APOD Apolipoprotein D in Oryctolagus cuniculus

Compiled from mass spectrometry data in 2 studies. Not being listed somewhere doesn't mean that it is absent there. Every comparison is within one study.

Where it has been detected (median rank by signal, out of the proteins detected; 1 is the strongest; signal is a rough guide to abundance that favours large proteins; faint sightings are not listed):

- heart left ventricle: rank 2600 of 4300 (1 study)

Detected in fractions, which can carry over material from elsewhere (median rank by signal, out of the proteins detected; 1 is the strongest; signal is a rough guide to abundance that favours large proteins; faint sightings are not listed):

- blood serum, depleted of abundant proteins: rank 55 of 310 (1 study)
- blood serum, depleted of abundant proteins (Oryctolagus cuniculus with Schistosoma japonicum): rank 67 of 280 (1 study)